Plasmodium berghei PBANKA_1352000 elongation factor 1-gamma, putative

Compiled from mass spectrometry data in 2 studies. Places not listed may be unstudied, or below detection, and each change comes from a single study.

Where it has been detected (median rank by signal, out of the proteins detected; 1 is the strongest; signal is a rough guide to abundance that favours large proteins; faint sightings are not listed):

  zygotes [rank 43 of 1200 (1 study)]
  salivary gland (Anopheles gambiae with Plasmodium berghei) [rank 1500 of 3000 (1 study)]

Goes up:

  Plasmodium berghei infection vs uninfected — salivary glands of adult female Anopheles gambiae mosquitoes — quantified only in P. berghei infected (n=3)